## Sus scrofa GULP1 (GULP PTB domain containing engulfment adaptor 1)

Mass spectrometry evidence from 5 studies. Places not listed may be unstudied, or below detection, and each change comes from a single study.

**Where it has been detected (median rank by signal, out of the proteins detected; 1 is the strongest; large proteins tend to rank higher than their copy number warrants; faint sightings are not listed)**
- artery [no. 1100 of 2100 (1 study)]
- right ventricle [no. 2400 of 5000 (1 study)]
- left atrium [no. 2400 of 5200 (1 study)]
- lung [no. 2500 of 4600 (1 study)]
- left ventricle [no. 2600 of 5000 (1 study)]
- right atrium [no. 2800 of 5200 (1 study)]
- longissimus dorsi muscle [no. 3200 of 5100 (1 study)]
- anterior pituitary cells [no. 3700 of 6400 (1 study)]